Title: Schizosaccharomyces pombe SPAPB2B4.07 – Uncharacterized protein PB2B4.07

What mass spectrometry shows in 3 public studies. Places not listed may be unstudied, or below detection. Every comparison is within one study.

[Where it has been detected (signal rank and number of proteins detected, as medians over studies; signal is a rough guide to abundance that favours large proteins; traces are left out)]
cultured cells  no. 1800 of 3000 (2 studies, 1300 to 2300)

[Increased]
Schizosaccharomyces pombe whole-cell lysates; phosphate-free medium for 8 h vs before starvation: 1.4-fold
Schizosaccharomyces pombe whole-cell lysates; phosphate-free medium for 12 h vs before starvation: 1.7-fold
Schizosaccharomyces pombe whole-cell lysates; phosphate-free medium for 24 h vs before starvation: 2.2-fold